Title: CELE_Y54G2A.57 (CUB_2 domain-containing protein), Caenorhabditis elegans

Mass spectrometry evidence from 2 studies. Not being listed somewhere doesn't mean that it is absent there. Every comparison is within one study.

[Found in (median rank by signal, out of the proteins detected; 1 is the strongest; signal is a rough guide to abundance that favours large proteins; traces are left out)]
  dauer larva [#690 of 3100 (1 study)]

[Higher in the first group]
  daf-2(e1370) vs wild type, both at day 15 of adulthood, in whole adult C. elegans worms: quantified only in daf-2 day 15 (n=4)

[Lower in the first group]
  L3 larvae (exiting dauer) vs dauer larvae, in whole daf-2(e1370) mutant Caenorhabditis elegans larvae: quantified only in dauer (n=3)